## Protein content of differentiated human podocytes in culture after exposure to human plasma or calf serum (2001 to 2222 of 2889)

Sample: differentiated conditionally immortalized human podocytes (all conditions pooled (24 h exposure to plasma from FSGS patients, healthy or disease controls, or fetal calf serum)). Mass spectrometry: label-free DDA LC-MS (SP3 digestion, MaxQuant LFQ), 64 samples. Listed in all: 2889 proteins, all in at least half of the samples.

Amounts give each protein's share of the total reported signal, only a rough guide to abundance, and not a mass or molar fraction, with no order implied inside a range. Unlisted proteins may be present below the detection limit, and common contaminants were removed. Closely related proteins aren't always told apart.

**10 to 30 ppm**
gene name	accession	name
AAAS	Q9NRG9	Aladin
AACS	Q86V21	Acetoacetyl-CoA synthetase
AARS2	Q5JTZ9	Alanine--tRNA ligase, mitochondrial
ABLIM1	O14639	Actin-binding LIM protein 1
ACADS	P16219	Short-chain specific acyl-CoA dehydrogenase, mitochondrial
AIP	O00170	AH receptor-interacting protein
ALDH16A1	Q8IZ83	Aldehyde dehydrogenase family 16 member A1
ALG5	Q9Y673	Dolichyl-phosphate beta-glucosyltransferase
AMPD2	Q01433	AMP deaminase 2
AMPD3	Q01432	AMP deaminase 3
APRT	P07741	Adenine phosphoribosyltransferase
ARHGEF1	Q92888	Rho guanine nucleotide exchange factor 1
ARSB	P15848	Arylsulfatase B
BAG6	P46379	Large proline-rich protein BAG6
BDH2	Q9BUT1	Dehydrogenase/reductase SDR family member 6
BLMH	Q13867	Bleomycin hydrolase
BMS1	Q14692	Ribosome biogenesis protein BMS1 homolog
BRIX1	Q8TDN6	Ribosome biogenesis protein BRX1 homolog
BYSL	Q13895	Bystin
C1QBP	Q07021	Complement component 1 Q subcomponent-binding protein, mitochondrial
C4B/C4A	P0C0L5	Complement C4-B
CARS2	Q9HA77	Probable cysteine--tRNA ligase, mitochondrial
CASP6	P55212	Caspase-6
CASP8	Q14790	Caspase-8
CD40	P25942	Tumor necrosis factor receptor superfamily member 5
CD70	P32970	CD70 antigen
CDC27	P30260	Cell division cycle protein 27 homolog
CDC42EP4	Q9H3Q1	Cdc42 effector protein 4
CDC73	Q6P1J9	Parafibromin
CDK5	Q00535	Cyclin-dependent kinase 5
CDS2	O95674	Phosphatidate cytidylyltransferase 2
CERS2	Q96G23	Ceramide synthase 2
CFAP20	Q9Y6A4	Cilia- and flagella-associated protein 20
CHERP	Q8IWX8	Calcium homeostasis endoplasmic reticulum protein
CHORDC1	Q9UHD1	Cysteine and histidine-rich domain-containing protein 1
CIP2A	Q8TCG1	Protein CIP2A
CLEC3B	P05452	Tetranectin
CLN5	O75503	Bis(monoacylglycero)phosphate synthase CLN5
CMC1	Q7Z7K0	COX assembly mitochondrial protein homolog
CNTNAP1	P78357	Contactin-associated protein 1
COBLL1	Q53SF7	Cordon-bleu protein-like 1
COPS4	Q9BT78	COP9 signalosome complex subunit 4
CPT2	P23786	Carnitine O-palmitoyltransferase 2, mitochondrial
CRKL	P46109	Crk-like protein
CSNK1A1	P48729	Casein kinase I isoform alpha
CSNK2A2	P19784	Casein kinase II subunit alpha'
CYFIP2	Q96F07	Cytoplasmic FMR1-interacting protein 2
CYP20A1	Q6UW02	Cytochrome P450 20A1
CYP51A1	Q16850	Lanosterol 14-alpha demethylase
DAPK3	O43293	Death-associated protein kinase 3
DBT	P11182	Lipoamide acyltransferase component of branched-chain alpha-keto acid dehydrogenase complex, mitochondrial
DCK	P27707	Deoxycytidine kinase
DERA	Q9Y315	Deoxyribose-phosphate aldolase
DNAJA3	Q96EY1	DnaJ homolog subfamily A member 3, mitochondrial
DOCK7	Q96N67	Dedicator of cytokinesis protein 7
DRG2	P55039	Developmentally-regulated GTP-binding protein 2
DTX3L	Q8TDB6	E3 ubiquitin-protein ligase DTX3L
DVL2	O14641	Segment polarity protein dishevelled homolog DVL-2
E9PAM4	E9PAM4	Phosphatidylinositol 4-kinase type 2
EBP	Q15125	3-beta-hydroxysteroid-Delta(8),Delta(7)-isomerase
EGFR	P00533	Epidermal growth factor receptor
EHBP1L1	Q8N3D4	EH domain-binding protein 1-like protein 1
EIF2B1	Q14232	Translation initiation factor eIF2B subunit alpha
ELMO2	Q96JJ3	Engulfment and cell motility protein 2
ENDOD1	O94919	Endonuclease domain-containing 1 protein
ENO2	P09104	Gamma-enolase
EPB41L1	Q9H4G0	Band 4.1-like protein 1
EPN1	Q9Y6I3	Epsin-1
EXOC2	Q96KP1	Exocyst complex component 2
EXOSC3	Q9NQT5	Exosome complex component RRP40
EXOSC6	Q5RKV6	Exosome complex component MTR3
EXOSC9	Q06265	Exosome complex component RRP45
F11R	Q9Y624	Junctional adhesion molecule A
FADS2	O95864	Acyl-CoA 6-desaturase
FAH	P16930	Fumarylacetoacetase
FGF2	P09038	Fibroblast growth factor 2
FIP1L1	Q6UN15	Pre-mRNA 3'-end-processing factor FIP1
FMR1	R9WQY1	Fragile X messenger ribonucleoprotein 1
FNDC3B	Q53EP0	Fibronectin type III domain-containing protein 3B
FOSL2	P15408	Fos-related antigen 2
GAR1	Q9NY12	H/ACA ribonucleoprotein complex subunit 1
GIGYF2	Q6Y7W6	GRB10-interacting GYF protein 2
GJA1	P17302	Gap junction alpha-1 protein
GNE	Q9Y223	Bifunctional UDP-N-acetylglucosamine 2-epimerase/N-acetylmannosamine kinase
GOPC	Q9HD26	Golgi-associated PDZ and coiled-coil motif-containing protein
GRIPAP1	Q4V328	GRIP1-associated protein 1
GUSB	P08236	Beta-glucuronidase
HDAC1	Q13547	Histone deacetylase 1
HMMR	O75330	Hyaluronan mediated motility receptor
HPCAL1/HPCA	P37235	Hippocalcin-like protein 1
HSPA12A	O43301	Heat shock 70 kDa protein 12A
IK	Q13123	Protein Red
INPPL1	O15357	Phosphatidylinositol 3,4,5-trisphosphate 5-phosphatase 2
ITM2B	Q9Y287	Integral membrane protein 2B
KIF1C	O43896	Kinesin-like protein KIF1C
KNTC1	P50748	Kinetochore-associated protein 1
LAMTOR1	Q6IAA8	Ragulator complex protein LAMTOR1
LANCL2	Q9NS86	LanC-like protein 2
LARP4B	Q92615	La-related protein 4B
LIG3	P49916	DNA ligase 3
LNPK	Q9C0E8	Endoplasmic reticulum junction formation protein lunapark
MAP1A	P78559	Microtubule-associated protein 1A
MAP1S	Q66K74	Microtubule-associated protein 1S
MAPK3	P27361	Mitogen-activated protein kinase 3
MAPKAPK2	P49137	MAP kinase-activated protein kinase 2
MFGE8	Q08431	Lactadherin
MGST3	O14880	Glutathione S-transferase 3, mitochondrial
MIA3	Q5JRA6	Transport and Golgi organization protein 1 homolog
MICAL1	Q8TDZ2	[F-actin]-monooxygenase MICAL1
MICOS13	Q5XKP0	MICOS complex subunit MIC13
MICU2	Q8IYU8	Calcium uptake protein 2, mitochondrial
MIX23	Q4VC31	Protein MIX23
MOGS	Q13724	Mannosyl-oligosaccharide glucosidase
MOV10	Q9HCE1	Helicase MOV-10
MPZL1	O95297	Myelin protein zero-like protein 1
MRPL15	Q9P015	Large ribosomal subunit protein uL15m
MRPL18	Q9H0U6	Large ribosomal subunit protein uL18m
MRPL39	Q9NYK5	Large ribosomal subunit protein mL39
MRPS27	Q92552	Small ribosomal subunit protein mS27
MRPS35	P82673	Small ribosomal subunit protein mS35
MRPS9	P82933	Small ribosomal subunit protein uS9m
MYADM	Q96S97	Myeloid-associated differentiation marker
MYO1D	O94832	Unconventional myosin-Id
NCAPD2	Q15021	Condensin complex subunit 1
NCAPH	Q15003	Condensin complex subunit 2
NCSTN	Q92542	Nicastrin
NDUFB9	Q9Y6M9	NADH dehydrogenase [ubiquinone] 1 beta subcomplex subunit 9
NDUFS3	O75489	NADH dehydrogenase [ubiquinone] iron-sulfur protein 3, mitochondrial
NDUFS4	O43181	NADH dehydrogenase [ubiquinone] iron-sulfur protein 4, mitochondrial
NEFL	P07196	Neurofilament light polypeptide
NEK7	Q8TDX7	Serine/threonine-protein kinase Nek7
NEMF	O60524	Ribosome quality control complex subunit NEMF
NFIC	P08651	Nuclear factor 1 C-type
NFS1	Q9Y697	Cysteine desulfurase
NHLRC2	Q8NBF2	NHL repeat-containing protein 2
NHP2	Q9NX24	H/ACA ribonucleoprotein complex subunit 2
NMI	Q13287	N-myc-interactor
NOC2L	Q9Y3T9	Nucleolar complex protein 2 homolog
NOC3L	Q8WTT2	Nucleolar complex protein 3 homolog
NOL9	Q5SY16	Polynucleotide 5'-hydroxyl-kinase NOL9
NRM	Q8IXM6	Nurim
NUP153	P49790	Nuclear pore complex protein Nup153
NUP88	Q99567	Nuclear pore complex protein Nup88
OCRL	Q01968	Inositol polyphosphate 5-phosphatase OCRL
PAIP1	Q9H074	Polyadenylate-binding protein-interacting protein 1
PDHX	O00330	Pyruvate dehydrogenase protein X component, mitochondrial
PFKM	P08237	ATP-dependent 6-phosphofructokinase, muscle type
PHF5A	Q7RTV0	PHD finger-like domain-containing protein 5A
PIGS	Q96S52	GPI-anchor transamidase component PIGS
PLCB3	Q01970	1-phosphatidylinositol 4,5-bisphosphate phosphodiesterase beta-3
PLS1	Q14651	Plastin-1
POFUT2	Q9Y2G5	GDP-fucose protein O-fucosyltransferase 2
POLR1G	O15446	DNA-directed RNA polymerase I subunit RPA34
PPP1R12C	Q9BZL4	Protein phosphatase 1 regulatory subunit 12C
PPP2CA/PPP2CB	P67775	Serine/threonine-protein phosphatase 2A catalytic subunit alpha isoform
PPP6C	O00743	Serine/threonine-protein phosphatase 6 catalytic subunit
PRAF2	O60831	PRA1 family protein 2
PRCP	P42785	Lysosomal Pro-X carboxypeptidase
PRDX4	Q13162	Peroxiredoxin-4
PTCD1	O75127	Pentatricopeptide repeat-containing protein 1, mitochondrial
PTPA	Q15257	Serine/threonine-protein phosphatase 2A activator
PUM1	Q5T1Z4	Pumilio homolog 1
PXN	P49023	Paxillin
RAB27A	P51159	Ras-related protein Rab-27A
RAB3GAP1	Q15042	Rab3 GTPase-activating protein catalytic subunit
RAB3GAP2	Q9H2M9	Rab3 GTPase-activating protein non-catalytic subunit
RAB5A	P20339	Ras-related protein Rab-5A
RAE1	P78406	mRNA export factor RAE1
RAP1GDS1	P52306	Rap1 GTPase-GDP dissociation stimulator 1
RBM22	Q9NW64	Pre-mRNA-splicing factor RBM22
RCN1	Q15293	Reticulocalbin-1
REPS1	Q96D71	RalBP1-associated Eps domain-containing protein 1
RHOT2	Q8IXI1	Mitochondrial Rho GTPase 2
RMND1	Q9NWS8	Required for meiotic nuclear division protein 1 homolog
RNPS1	Q15287	RNA-binding protein with serine-rich domain 1
RPAP3	Q9H6T3	RNA polymerase II-associated protein 3
RRP12	Q5JTH9	RRP12-like protein
RRP1B	Q14684	Ribosomal RNA processing protein 1 homolog B
RTRAF	Q9Y224	RNA transcription, translation and transport factor protein
SEC13	P55735	Protein SEC13 homolog
SEL1L	Q9UBV2	Protein sel-1 homolog 1
SF3B6	Q9Y3B4	Splicing factor 3B subunit 6
SH3BP1/BARGIN	Q9Y3L3	SH3 domain-binding protein 1
SH3PXD2B	A1X283	SH3 and PX domain-containing protein 2B
SKIC3	Q6PGP7	Superkiller complex protein 3
SLC25A22	Q9H936	Mitochondrial glutamate carrier 1
SMU1	Q2TAY7	WD40 repeat-containing protein SMU1
SNRPB2	P08579	U2 small nuclear ribonucleoprotein B''
SOD1	P00441	Superoxide dismutase [Cu-Zn]
SORT1	Q99523	Sortilin
SPART	Q8N0X7	Spartin
SPR	P35270	Sepiapterin reductase
SPRYD4	Q8WW59	SPRY domain-containing protein 4
SRM	P19623	Spermidine synthase
SRSF10	O75494	Serine/arginine-rich splicing factor 10
SRSF5	Q13243	Serine/arginine-rich splicing factor 5
SSH3	Q8TE77	Protein phosphatase Slingshot homolog 3
STAU2	Q2TBD5	Double-stranded RNA-binding protein Staufen homolog 2
STK39	Q9UEW8	STE20/SPS1-related proline-alanine-rich protein kinase
STRN3	Q13033	Striatin-3
STX3	Q13277	Syntaxin-3
STX4	Q12846	Syntaxin-4
TACC1	O75410	Transforming acidic coiled-coil-containing protein 1
TAPBP	O15533	Tapasin
TBC1D10A	Q9BXI6	TBC1 domain family member 10A
TBCC	Q15814	Tubulin-specific chaperone C
TBL3	Q12788	Transducin beta-like protein 3
TFG	Q92734	Protein TFG
THEM6	Q8WUY1	Protein THEM6
TLN2	Q9Y4G6	Talin-2
TMEM245	Q9H330	Transmembrane protein 245
TMEM87B	Q96K49	Transmembrane protein 87B
TP53RK	Q96S44	EKC/KEOPS complex subunit TP53RK
UBA3	Q8TBC4	NEDD8-activating enzyme E1 catalytic subunit
UBLCP1	Q8WVY7	Ubiquitin-like domain-containing CTD phosphatase 1
UBXN4	Q92575	UBX domain-containing protein 4
USP15	Q9Y4E8	Ubiquitin carboxyl-terminal hydrolase 15
VAMP5	O95183	Vesicle-associated membrane protein 5
WDR82	Q6UXN9	WD repeat-containing protein 82
YIF1B	Q5BJH7	Protein YIF1B
YLPM1	P49750	YLP motif-containing protein 1
ZNF622	Q969S3	Cytoplasmic 60S subunit biogenesis factor ZNF622